Proteins in human donor kidney perfusate 15 minutes into hypothermic machine perfusion

Donated human kidneys were kept on hypothermic machine perfusion, with or without added oxygen, using a commercial preservation solution (Belzer MPS) pumped through the organ's blood vessels. Perfusate was sampled 15 minutes after perfusion began, centrifuged to remove cells and debris, and digested in urea solution without gel separation. The perfusate gathers whatever the organ releases or washes out, so it can serve as a non-invasive readout of the graft's condition.

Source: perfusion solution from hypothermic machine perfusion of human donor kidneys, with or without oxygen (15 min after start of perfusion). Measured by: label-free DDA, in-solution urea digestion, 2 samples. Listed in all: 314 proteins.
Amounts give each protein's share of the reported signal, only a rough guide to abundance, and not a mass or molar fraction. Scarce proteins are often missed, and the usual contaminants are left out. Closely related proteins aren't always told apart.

  ALB Albumin; 230000 ppm
  DKFZp686N02209 Uncharacterized protein DKFZp686N02209; 87000 ppm
  HPX Hemopexin; 77000 ppm
  ORM1 Alpha-1-acid glycoprotein 1; 75000 ppm
  APOA1 Apolipoprotein A-I; 73000 ppm
  D9IWP9 Apolipoprotein H; 48000 ppm
  C3 Complement C3; 40000 ppm
  HEL-S-51 Gc-globulin; 34000 ppm
  B3KS79 cDNA FLJ35730 fis, clone TESTI2003131, highly similar to ALPHA-1-ANTICHYMOTRYPSIN; 24000 ppm
  B7Z8Q2 Alpha-2-HS-glycoprotein; 22000 ppm
  A1BG Alpha-1B-glycoprotein; 19000 ppm
  FGB Fibrinogen beta chain; 14000 ppm
  KNG1 Kininogen 1, isoform CRA_a; 14000 ppm
  HP Haptoglobin; 14000 ppm
  F2 Prothrombin; 12000 ppm
  ATIII-R2 Antithrombin-III; 11000 ppm
  B4E1Z4 C3/C5 convertase; 10000 ppm
  A6XGL1 Transthyretin; 8900 ppm
  FGG Fibrinogen gamma chain; 8500 ppm
  FABP4 Fatty acid-binding protein, adipocyte; 7200 ppm
  FGA Fibrinogen alpha chain; 7100 ppm
  VTN Vitronectin; 6700 ppm
  A2M Alpha-2-macroglobulin; 6400 ppm
  GSN Gelsolin; 5900 ppm
  PTGES3 Prostaglandin E synthase 3 (Cytosolic), isoform CRA_c; 5800 ppm, found in 1 of 2
  PLG Plasminogen; 4800 ppm
  ORM2 Alpha-1-acid glycoprotein 2; 4800 ppm
  ABP1 Amine oxidase; 4700 ppm
  DKFZp686M24218 Uncharacterized protein DKFZp686M24218; 3600 ppm
  A8K486 Peptidyl-prolyl cis-trans isomerase; 3500 ppm
  B2R8I2 cDNA, FLJ93914, highly similar to Homo sapiens histidine-rich glycoprotein (HRG), mRNA; 3500 ppm
  SERPINA1 Alpha-1-antitrypsin; 3300 ppm
  C9 Complement component C9; 3300 ppm
  AMBP Protein AMBP; 3300 ppm
  SAA1 Serum amyloid A-1 protein; 2800 ppm
  ITIH2 Inter-alpha (Globulin) inhibitor H2, isoform CRA_a; 2700 ppm
  APOA4 Apolipoprotein A-IV; 2700 ppm
  RBP4 Retinol-binding protein 4; 2500 ppm
  Q5EBM2 Ig-like domain-containing protein; 2400 ppm
  IGL@ IGL@ protein; 2400 ppm
  A2NUT2 Lambda-chain (AA -20 to 215); 2200 ppm, found in 1 of 2
  Q59EP2 Angiotensin 1-10; 2100 ppm
  ITIH4 Inter-alpha (Globulin) inhibitor H4 (Plasma Kallikrein-sensitive glycoprotein); 2100 ppm
  CP Ceruloplasmin; 2000 ppm
  ENO1 2-phospho-D-glycerate hydro-lyase; 1900 ppm
  TAGLN Transgelin; 1900 ppm
  CRP C-reactive protein; 1900 ppm
  GPX3 Glutathione peroxidase 3; 1700 ppm
  SERPINF2 Alpha-2-antiplasmin; 1600 ppm
  SOD1 Superoxide dismutase [Cu-Zn]; 1600 ppm
  THBS1 Thrombospondin 1, isoform CRA_a; 1400 ppm
  HBD Hemoglobin subunit delta; 1400 ppm, found in 1 of 2
  PEBP1 Phosphatidylethanolamine-binding protein 1; 1400 ppm
  SERPINF1 Pigment epithelium-derived factor; 1400 ppm
  PGK1 Phosphoglycerate kinase 1; 1300 ppm
  TPI1 Triosephosphate isomerase; 1300 ppm
  A8K5T0 cDNA FLJ75416, highly similar to Homo sapiens complement factor H (CFH), mRNA; 1300 ppm
  GAPDH Glyceraldehyde-3-phosphate dehydrogenase; 1300 ppm
  ADH1B All-trans-retinol dehydrogenase [NAD(+)] ADH1B; 1200 ppm
  APOA2 Apolipoprotein A-II; 1200 ppm
  SFRP1 Secreted frizzled-related protein 1; 1100 ppm
  PRDX6 Peroxiredoxin-6; 990 ppm
  CA1 Carbonic anhydrase 1; 920 ppm, found in 1 of 2
  B4DRF2 cDNA FLJ58124, highly similar to Complement factor I; 890 ppm
  ANXA5 Annexin A5; 800 ppm
  GSTP1 Glutathione S-transferase P; 780 ppm
  AFM Afamin; 730 ppm
  ACTB Actin, cytoplasmic 1; 670 ppm
  A0A384NKS6 Clusterin; 670 ppm
  F12 Coagulation factor XII; 640 ppm
  ITIH1 Inter-alpha-trypsin inhibitor heavy chain H1; 610 ppm
  A8K3K1 cDNA FLJ78096, highly similar to Homo sapiens actin, alpha, cardiac muscle (ACTC), mRNA; 610 ppm, found in 1 of 2
  PGLS 6-phosphogluconolactonase; 610 ppm
  A0A5C2G130 IGL c2250_light_IGLV3-10_IGLJ3; 610 ppm
  PFN1 Profilin-1; 590 ppm
  CSRP1 Cysteine and glycine-rich protein 1; 570 ppm
  SPON1 Spondin-1; 570 ppm
  C8G Complement component C8 gamma chain; 540 ppm
  IGHM Immunoglobulin heavy constant mu; 530 ppm
  SOD3 Extracellular superoxide dismutase [Cu-Zn]; 490 ppm, found in 1 of 2
  HEL-S-282 Carbonic anhydrase; 490 ppm
  SAA2 Serum amyloid A-2 protein; 470 ppm
  PRDX2 Peroxiredoxin-2; 470 ppm
  PGLYRP2 N-acetylmuramoyl-L-alanine amidase; 420 ppm
  ALDOA Fructose-bisphosphate aldolase A; 410 ppm
  DBI Diazepam binding inhibitor, splice form 1D(2); 400 ppm, found in 1 of 2
  COL18A1 Collagen alpha-1(XVIII) chain; 390 ppm
  B2R888 Monocyte differentiation antigen CD14; 380 ppm
  TAGLN2 Transgelin-2; 370 ppm
  MYH9 Myosin-9; 340 ppm
  PKM Pyruvate kinase PKM; 330 ppm
  B0AZL7 cDNA, FLJ79457, highly similar to Insulin-like growth factor-binding proteincomplex acid labile chain; 310 ppm
  A0A2Z4LCH4 Corticosteroid-binding globulin; 300 ppm
  DKFZp686C15213 Uncharacterized protein DKFZp686C15213; 300 ppm
  PGAM1 Phosphoglycerate mutase 1; 290 ppm
  APOC3 Apolipoprotein C-III; 290 ppm, found in 1 of 2
  CFL1 Cofilin, non-muscle isoform; 260 ppm, found in 1 of 2
  CFHR2 Complement factor H-related protein 2; 250 ppm
  CAT Catalase; 240 ppm
  PARK7 Parkinson disease protein 7; 240 ppm, found in 1 of 2
  B2R815 cDNA, FLJ93695, highly similar to Homo sapiens serpin peptidase inhibitor, clade A (alpha-1 antiproteinase, antitrypsin), member 4 (SERPINA4), mRNA; 240 ppm
  FABP1 Fatty acid-binding protein 1; 240 ppm, found in 1 of 2
  CLEC3B Tetranectin; 230 ppm
  APOE Apolipoprotein E; 230 ppm, found in 1 of 2
  C8B Complement component C8 beta chain; 220 ppm
  MAP4 Microtubule-associated protein; 220 ppm, found in 1 of 2
  IGKC Immunoglobulin kappa constant; 220 ppm, found in 1 of 2
  ALDH1A1 Aldehyde dehydrogenase 1A1; 210 ppm, found in 1 of 2
  A6XNE2 Adipsin; 210 ppm
  EEF2 Elongation factor 2; 200 ppm
  A8K718 cDNA FLJ77502; 200 ppm, found in 1 of 2
  CPB2 Carboxypeptidase B2; 200 ppm
  LBP Lipopolysaccharide-binding protein; 190 ppm, found in 1 of 2
  GOT1 Aspartate aminotransferase, cytoplasmic; 190 ppm
  C8A Complement component C8 alpha chain; 190 ppm
  HMFT1766 Leucine-rich alpha-2-glycoprotein; 180 ppm, found in 1 of 2
  A0A2R8Y7X9 GLOBIN domain-containing protein; 180 ppm, found in 1 of 2
  AKR1A1 Aldo-keto reductase family 1 member A1; 180 ppm, found in 1 of 2
  CBR1 Carbonyl reductase [NADPH] 1; 180 ppm
  A8KAP9 Argininosuccinate synthase; 170 ppm, found in 1 of 2
  B3KVE3 cDNA FLJ16452 fis, clone BRAWH3002467, highly similar to RAB GDP DISSOCIATION INHIBITOR BETA; 160 ppm
  GPD1 Glycerol-3-phosphate dehydrogenase [NAD(+)], cytoplasmic; 160 ppm
  MIF Macrophage migration inhibitory factor; 160 ppm, found in 1 of 2
  HINT1 Adenosine 5'-monophosphoramidase HINT1; 150 ppm
  MDH1 Malate dehydrogenase; 140 ppm
  DKFZp686K18196 Uncharacterized protein DKFZp686K18196; 140 ppm, found in 1 of 2
  COL4A1 Collagen alpha-1(IV) chain; 130 ppm
  CLIC1 Chloride intracellular channel protein 1; 130 ppm, found in 1 of 2
  LUM Lumican; 120 ppm
  HSPB1 Heat shock 27 kDa protein; 120 ppm
  BLVRB Flavin reductase (NADPH); 120 ppm, found in 1 of 2
  MSN Moesin; 120 ppm, found in 1 of 2
  APOB Apolipoprotein B (Including Ag(X) antigen); 120 ppm, found in 1 of 2
  ANXA1 Annexin A1; 120 ppm
  C6 Complement component C6; 110 ppm
  CALM2 Calmodulin-2; 110 ppm, found in 1 of 2
  factor Christmas factor; 110 ppm, found in 1 of 2
  A8K9C4 Elongation factor 1-alpha; 110 ppm
  C7 Complement component C7; 100 ppm, found in 1 of 2
  A0A5C2FYS1 IGL c1316_light_IGKV1-5_IGKJ1; 100 ppm
  AKR1B1 Aldo-keto reductase family 1 member B1; 99 ppm, found in 1 of 2
  ADH5 Alcohol dehydrogenase class-3; 92 ppm, found in 1 of 2
  SAA2-SAA4 SAA2-SAA4 readthrough; 90 ppm, found in 1 of 2
  B7Z1F9 Glutathione S-transferase; 90 ppm, found in 1 of 2
  SH3BGRL3 SH3 domain binding glutamic acid-rich protein like 3, isoform CRA_a; 90 ppm
  CKB Creatine kinase B-type; 89 ppm
  CRIP2 Cysteine-rich protein 2; 86 ppm, found in 1 of 2
  CALB2 Calretinin; 86 ppm, found in 1 of 2
  TXN Thioredoxin; 85 ppm, found in 1 of 2
  A0A5C2G2I9 IGL c3389_light_IGKV1D-39_IGKJ3; 83 ppm, found in 1 of 2
  B3VL31 Beta globin; 82 ppm, found in 1 of 2
  ABHD14B Putative protein-lysine deacylase ABHD14B; 79 ppm, found in 1 of 2
  FBP1 Fructose-1,6-bisphosphatase 1; 79 ppm, found in 1 of 2
  HABP2 Factor VII-activating protease; 78 ppm
  SELENBP1 Methanethiol oxidase; 78 ppm, found in 1 of 2
  ATOX1 Copper transport protein ATOX1; 77 ppm
  FN1 Fibronectin; 75 ppm
  A8K430 Fructose-bisphosphate aldolase; 75 ppm, found in 1 of 2
  RNH1 Ribonuclease inhibitor; 74 ppm
  A8K1D2 LIM and SH3 domain protein 1; 74 ppm
  ARHGDIA Rho GDP-dissociation inhibitor 1; 73 ppm, found in 1 of 2
  SERPIND1 Heparin cofactor 2; 72 ppm, found in 1 of 2
  B4DPR2 cDNA FLJ50830, highly similar to Serum albumin; 71 ppm, found in 1 of 2
  PRDX5 Peroxiredoxin-5, mitochondrial; 70 ppm
  PON1 Serum paraoxonase/arylesterase 1; 70 ppm
  Q59EJ5 Glutathione S-transferase; 70 ppm
  HPR Haptoglobin-related protein; 69 ppm
  UBA1 Ubiquitin-like modifier-activating enzyme 1; 68 ppm
  A0A5C2G0A9 IGL c2592_light_IGKV1-12_IGKJ5; 67 ppm, found in 1 of 2
  HBB Beta-globin; 66 ppm, found in 1 of 2
  LDHB L-lactate dehydrogenase; 65 ppm, found in 1 of 2
  DPYSL2 Dihydropyrimidinase-related protein 2; 64 ppm
  AZGP1 Zinc-alpha-2-glycoprotein; 63 ppm, found in 1 of 2
  VCL Vinculin; 61 ppm
  A0A5C2G0C7 IGL c2435_light_IGKV3-20_IGKJ1; 61 ppm, found in 1 of 2
  CHI3L1 Chitinase-3-like protein 1; 58 ppm, found in 1 of 2
  SERPINB6 Serpin B6; 57 ppm, found in 1 of 2
  A0A5C2GRK2 IG c7_light_IGKV3-20_IGKJ5; 56 ppm, found in 1 of 2
  A0A5C2G7Z5 IGL c3867_light_IGKV1-6_IGKJ1; 55 ppm, found in 1 of 2
  A0A5C2GYG9 IG c1429_light_IGKV1-5_IGKJ2; 54 ppm, found in 1 of 2
  YWHAZ 14-3-3 protein zeta/delta; 50 ppm, found in 1 of 2
  C5 Complement C5; 48 ppm, found in 1 of 2
  ESD S-formylglutathione hydrolase; 47 ppm, found in 1 of 2
  PLS3 Plastin-3; 45 ppm
  A8K8Z4 Complement component C6; 44 ppm, found in 1 of 2
  SLC4A1 Anion exchange protein; 43 ppm, found in 1 of 2
  TPT1 Translationally-controlled tumor protein; 43 ppm, found in 1 of 2
  C4B Complement C4-B; 41 ppm, found in 1 of 2
  A0A7S5C1Y3 IGH c2139_heavy_IGHV3-7_IGHD1-7_IGHJ4; 41 ppm, found in 1 of 2
  CNDP2 Cytosolic non-specific dipeptidase; 41 ppm, found in 1 of 2
  B4DNW0 N-acyl-L-amino-acid amidohydrolase; 39 ppm, found in 1 of 2
  CLIC4 Chloride intracellular channel protein 4; 39 ppm, found in 1 of 2
  A0A5C2G0Y1 IGL c2106_light_IGKV3-20_IGKJ4; 37 ppm, found in 1 of 2
  A0A7S5C010 IGH c1663_heavy_IGHV3-49_IGHD2-21_IGHJ4; 36 ppm, found in 1 of 2
  CA3 Carbonic anhydrase; 36 ppm, found in 1 of 2
  B2R4F3 cDNA, FLJ92068, highly similar to Homo sapiens Rho GDP dissociation inhibitor (GDI) beta (ARHGDIB),mRNA; 35 ppm, found in 1 of 2
  LDHA L-lactate dehydrogenase A chain; 35 ppm, found in 1 of 2
  ITIH3 Inter-alpha-trypsin inhibitor heavy chain H3; 35 ppm
  GPI Glucose-6-phosphate isomerase; 35 ppm, found in 1 of 2
  ECM1 Extracellular matrix protein 1; 34 ppm
  B2R5M8 Isocitrate dehydrogenase; 33 ppm, found in 1 of 2
  C1RL Complement C1r subcomponent-like protein; 33 ppm
  TGFBI Transforming growth factor-beta-induced protein ig-h3; 33 ppm, found in 1 of 2
  YWHAE 14-3-3 protein epsilon; 32 ppm, found in 1 of 2
  A0A5C2GF50 IG c326_heavy_IGHV3-49_IGHD3-3_IGHJ6; 31 ppm, found in 1 of 2
  FABP5 Fatty acid-binding protein 5; 30 ppm
  FLNA Filamin-A; 30 ppm, found in 1 of 2
  PHP14 14 kDa phosphohistidine phosphatase; 29 ppm, found in 1 of 2
  CD5L CD5 antigen-like; 29 ppm
  HSP90AB1 Heat shock protein HSP 90-beta; 29 ppm
  APCS Serum amyloid P-component; 29 ppm, found in 1 of 2
  VIM Vimentin; 29 ppm, found in 1 of 2
  UCHL1 Ubiquitin carboxyl-terminal hydrolase; 27 ppm, found in 1 of 2
  IGKV2D-24 Probable non-functional immunoglobulin kappa variable 2D-24; 26 ppm, found in 1 of 2
  A0A5C2GK98 IG c939_light_IGKV3-20_IGKJ2; 25 ppm, found in 1 of 2
  A0A5C2GAW1 IGL c562_light_IGKV1D-39_IGKJ1; 25 ppm, found in 1 of 2
  B4DUV1 Fibulin-1; 25 ppm, found in 1 of 2
  C1R Complement subcomponent C1r; 24 ppm, found in 1 of 2
  FBLN1 Fibulin-1; 23 ppm, found in 1 of 2
  TUBB4A Tubulin beta-4A chain; 23 ppm, found in 1 of 2
  PPA1 Inorganic pyrophosphatase; 22 ppm, found in 1 of 2
  DDT D-dopachrome decarboxylase; 20 ppm, found in 1 of 2
  B2RCQ6 cDNA, FLJ96222, highly similar to Homo sapiens betaine-homocysteine methyltransferase (BHMT), mRNA; 20 ppm, found in 1 of 2
  SH3BGRL Adapter SH3BGRL; 19 ppm, found in 1 of 2
  MTPN Myotrophin; 19 ppm
  EHD2 EH domain-containing protein 2; 18 ppm, found in 1 of 2
  ADIRF Adipogenesis regulatory factor; 18 ppm, found in 1 of 2
  UMOD Uromodulin; 18 ppm, found in 1 of 2
  TNFSF12-TNFSF13 Protein TNFSF12-TNFSF13; 18 ppm, found in 1 of 2
  PEA15 Astrocytic phosphoprotein PEA-15; 17 ppm, found in 1 of 2
  A0A5C2GVR8 IG c923_light_IGLV6-57_IGLJ7; 17 ppm, found in 1 of 2
  A0A5C2G7Q5 IGL c387_light_IGKV3-20_IGKJ1; 16 ppm, found in 1 of 2
  TUBA1B Tubulin alpha-1B chain; 15 ppm, found in 1 of 2
  COTL1 Coactosin-like protein; 14 ppm, found in 1 of 2
  A0A5C2GWW5 IG c1312_light_IGLV1-40_IGLJ2; 14 ppm, found in 1 of 2
  ANXA2 Annexin; 14 ppm, found in 1 of 2
  FSCN1 Fascin; 13 ppm, found in 1 of 2
  ACO1 Cytoplasmic aconitate hydratase; 13 ppm, found in 1 of 2
  A0A5C2G7D7 IGL c384_light_IGLV3-21_IGLJ2; 12 ppm, found in 1 of 2
  C4A Complement C4-A; 12 ppm, found in 1 of 2
  A0A5C2G713 IGL c3505_light_IGKV1-5_IGKJ2; 12 ppm, found in 1 of 2
  SHBG Sex hormone-binding globulin; 12 ppm, found in 1 of 2
  FABP3 Fatty acid-binding protein, heart; 12 ppm, found in 1 of 2
  SERPINB1 Leukocyte elastase inhibitor; 12 ppm, found in 1 of 2
  COL4A2 Collagen alpha-2(IV) chain; 12 ppm, found in 1 of 2
  DDAH1 N(G),N(G)-dimethylarginine dimethylaminohydrolase 1; 11 ppm, found in 1 of 2
  Q8N7G1 Purine nucleoside phosphorylase; 11 ppm, found in 1 of 2
  PRDX1 Peroxiredoxin-1; 11 ppm, found in 1 of 2
  CNN2 Calponin; 10 ppm, found in 1 of 2
  PGD 6-phosphogluconate dehydrogenase, decarboxylating; 9.8 ppm, found in 1 of 2
  A0A5C2H0H1 IG c1570_light_IGKV3-11_IGKJ3; 9.7 ppm, found in 1 of 2
  CRYL1 Lambda-crystallin homolog; 9.3 ppm, found in 1 of 2
  A0A5C2FXY6 IGL c1752_light_IGKV1D-13_IGKJ4; 9.1 ppm, found in 1 of 2
  GRHPR Glyoxylate reductase/hydroxypyruvate reductase; 8.7 ppm, found in 1 of 2
  YWHAB 14-3-3 protein beta/alpha; 8.7 ppm, found in 1 of 2
  FETUB Fetuin-B; 8.3 ppm, found in 1 of 2
  A0A5C2G146 IGL c2852_light_IGKV3-20_IGKJ2; 8.2 ppm, found in 1 of 2
  LRG1 Leucine-rich alpha-2-glycoprotein; 8.1 ppm, found in 1 of 2
  B4DX14 cDNA FLJ53231, highly similar to 4-trimethylaminobutyraldehyde dehydrogenase; 7.8 ppm, found in 1 of 2
  A8K088 RNA helicase; 7.6 ppm, found in 1 of 2
  NUTF2 Nuclear transport factor 2; 7.4 ppm, found in 1 of 2
  A0A5C2GW09 IG c1641_light_IGKV1-6_IGKJ4; 6.9 ppm, found in 1 of 2
  A0A1U9X8W4 C3/C5 convertase; 6.8 ppm, found in 1 of 2
  A0A5C2G3U7 IGL c973_light_IGKV3-20_IGKJ1; 6.3 ppm, found in 1 of 2
  NQO2 NAD(P)H dehydrogenase, quinone 2, isoform CRA_a; 6.3 ppm, found in 1 of 2
  GSTM2 Glutathione S-transferase; 6.1 ppm, found in 1 of 2
  AHNAK Neuroblast differentiation-associated protein AHNAK; 6 ppm, found in 1 of 2
  A0A5C2GRI1 IG c94_light_IGKV3-20_IGKJ3; 5.8 ppm, found in 1 of 2
  CFL2 Cofilin-2; 5.6 ppm, found in 1 of 2
  CD163 CD163 antigen, isoform CRA_b; 5.4 ppm, found in 1 of 2
  PTGDS Prostaglandin-H2 D-isomerase; 5.1 ppm, found in 1 of 2
  A0A5C2GGV2 IG c464_light_IGKV3-20_IGKJ4; 5 ppm, found in 1 of 2
  A0A7S5C4P5 IGH c4118_heavy_IGHV3-23_IGHD6-13_IGHJ1; 4.9 ppm, found in 1 of 2
  SERPINB9 Serpin B9; 4.9 ppm, found in 1 of 2
  MST1 Hepatocyte growth factor-like protein; 4.8 ppm, found in 1 of 2
  A0A5C2G830 IGH c558_heavy__IGHV3-43_IGHD3-10_IGHJ1; 4.8 ppm, found in 1 of 2
  HSPG2 Basement membrane-specific heparan sulfate proteoglycan core protein; 4.5 ppm, found in 1 of 2
  F6KPG5 Albumin; 4.3 ppm, found in 1 of 2
  A0A5C2GX39 IG c1513_light_IGKV3-11_IGKJ4; 3.9 ppm, found in 1 of 2
  CNN3 Calponin-3; 3.2 ppm, found in 1 of 2
  LPP LPP protein; 2.9 ppm, found in 1 of 2
  A0A5C2G1C7 IGL c133_light_IGKV1D-12_IGKJ3; 2.9 ppm, found in 1 of 2
  A0A5C2G1A6 IGL c1715_light_IGKV1-27_IGKJ1; 2.9 ppm, found in 1 of 2
  A0A5C2GLZ0 IG c472_heavy_IGHV3-23_IGHD2-15_IGHJ6; 2.8 ppm, found in 1 of 2
  EIF5A Eukaryotic translation initiation factor 5A-1; 2.7 ppm, found in 1 of 2
  FASN Fatty acid synthase; 2.4 ppm, found in 1 of 2
  C4BPA C4b-binding protein alpha chain; 2.2 ppm, found in 1 of 2
  F13A1 Coagulation factor XIII A chain; 2.2 ppm
  MB Myoglobin; 2.1 ppm, found in 1 of 2
  CRK Adapter molecule crk; 2.1 ppm, found in 1 of 2
  TLN1 Talin-1; 2 ppm, found in 1 of 2
  TKT Transketolase; 2 ppm, found in 1 of 2
  CPN2 Carboxypeptidase N subunit 2; 1.7 ppm, found in 1 of 2
  VWF von Willebrand factor; 1.5 ppm, found in 1 of 2
  PLIN4 Perilipin-4; 1 ppm, found in 1 of 2
  IGHG2 Immunoglobulin heavy constant gamma 2; 0.97 ppm, found in 1 of 2
  AKR7A2 Aflatoxin B1 aldehyde reductase member 2; 0.96 ppm, found in 1 of 2
  MARCKS Myristoylated alanine-rich C-kinase substrate; 0.78 ppm, found in 1 of 2
  A0A5C2GHU7 IG c214_light_IGKV1-33_IGKJ5; 0.71 ppm, found in 1 of 2
  EPB41L2 Band 4.1-like protein 2; 0.56 ppm, found in 1 of 2
  AEBP1 Adipocyte enhancer-binding protein 1; 0.56 ppm, found in 1 of 2
  FBLIM1 Filamin-binding LIM protein 1; 0.46 ppm, found in 1 of 2
  A0A5C2G433 IGL c3879_light_IGKV1D-39_IGKJ3; 0.38 ppm, found in 1 of 2
  ADK Adenosine kinase; 0.3 ppm, found in 1 of 2
  CORO1B Coronin-1B; 0.26 ppm, found in 1 of 2
  A0A890W0L6 Light chain variable region; 0.16 ppm, found in 1 of 2
  A0A5C2GHE4 IG c288_light_IGKV1D-33_IGKJ3; 0.14 ppm, found in 1 of 2
  TUBB Tubulin beta chain; 0.12 ppm, found in 1 of 2
  LCP1 Plastin-2; 0.097 ppm, found in 1 of 2
  A0A5C2G7T6 IGL c3777_light_IGKV1D-33_IGKJ4; 0.053 ppm, found in 1 of 2
  V-lambda-3 Rheumatoid factor G9 light chain; 0.052 ppm, found in 1 of 2
  SPTAN1 Spectrin alpha chain, non-erythrocytic 1; 0.041 ppm, found in 1 of 2
  CALD1 Caldesmon; 0.023 ppm, found in 1 of 2
  Q59EF6 Calcium-activated neutral proteinase 2; 0.022 ppm, found in 1 of 2

Classic plasma proteins lead the list: albumin, hemopexin, alpha-1-acid glycoprotein, apolipoprotein A-I and complement C3, along with fibrinogen chains, prothrombin and antithrombin. This most likely reflects residual donor blood being flushed from the kidney early in perfusion rather than secretion by the organ. A few tissue-derived proteins also appear, including adipocyte fatty acid-binding protein (FABP4) and the smooth-muscle protein transgelin, and several entries carry uninformative database names.